Title: Escherichia coli clsA (Cardiolipin synthase A)

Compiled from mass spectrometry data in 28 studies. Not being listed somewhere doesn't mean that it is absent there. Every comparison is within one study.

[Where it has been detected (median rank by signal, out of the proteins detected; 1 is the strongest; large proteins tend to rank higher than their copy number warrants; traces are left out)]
• cultured cells (Escherichia coli with Escherichia virus T7) [no. 1200 of 2700 (1 study)]
• biofilm [no. 1200 of 2400 (1 study)]
• cultured cells [no. 1100 of 2100 (20 studies, middle half 980 to 1300)]

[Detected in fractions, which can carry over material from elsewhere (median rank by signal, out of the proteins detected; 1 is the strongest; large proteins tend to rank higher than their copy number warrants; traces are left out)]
• cultured cells, membrane vesicles, gradient fraction 4 [no. 190 of 2000 (1 study)]
• cultured cells, membrane vesicles, gradient fraction 3 [no. 200 of 1600 (1 study)]
• cultured cells, membrane vesicles, gradient fraction 5 [no. 220 of 2000 (1 study)]
• cultured cells, membrane vesicles, gradient fraction 6 [no. 290 of 2000 (1 study)]
• cultured cells, membrane vesicles, gradient fraction 11 [no. 360 of 1900 (1 study)]
• cultured cells, membranes [no. 360 of 1600 (2 studies, 340 to 380)]
• cultured cells, membrane vesicles, gradient fraction 7 [no. 420 of 2000 (1 study)]
• cultured cells, protein aggregates [no. 610 of 2400 (1 study)]
• cultured cells, membrane vesicles, gradient fraction 8 [no. 570 of 2000 (1 study)]

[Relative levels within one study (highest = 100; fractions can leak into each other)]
• fractions of cultured cells: membrane vesicles, gradient fraction 4 100, membrane vesicles, gradient fraction 3 84, membrane vesicles, gradient fraction 5 82, membrane vesicles, gradient fraction 6 61, down to membrane vesicles 28
• fractions of cultured cells: Tris/Triton X-100-soluble fraction 100, Tris/SDS-soluble fraction 88

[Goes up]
• sdsR deletion vs wild type [Escherichia coli K-12 MG1655 cells grown in Gutnick minimal medium and nitrogen-starved for 24 h]: 1.3x (n=3)

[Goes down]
• lon E240K suppressor vs rnpA49 parent, both at 30 C [Escherichia coli K-12 MG1655 cultures]: 1.3x (n=2)
• lon E240K suppressor vs rnpA49 parent, both at 40 C [Escherichia coli K-12 MG1655 cultures]: 1.3x (n=2)
• 5x rnpA49 amplification vs rnpA49 parent, both at 40 C [Escherichia coli K-12 MG1655 cultures]: 1.4x (n=2)
• corramycin (0.125x MIC) vs DMSO [Escherichia coli ATCC 25922 cells grown in LB to early stationary phase]: 1.5x (n=4)
• glucose plus casamino acids vs glucose only, wild type [Escherichia coli BW25113 cells grown in M9 minimal medium]: 1.6x (n=3)
• Resc4 expression vs natural metC expression [soluble fraction of E. coli delta metC cells grown in minimal medium to stationary phase]: 1.6x (n=3)

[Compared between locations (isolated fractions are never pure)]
• Tris/Triton X-100-soluble fraction vs Tris-soluble fraction [Escherichia coli K-12 MG1655 cells grown in LB to early stationary phase]: quantified only in Triton-soluble (n=3)
• Tris/SDS-soluble fraction vs Tris-soluble fraction [Escherichia coli K-12 MG1655 cells grown in LB to early stationary phase]: quantified only in SDS-soluble (n=3)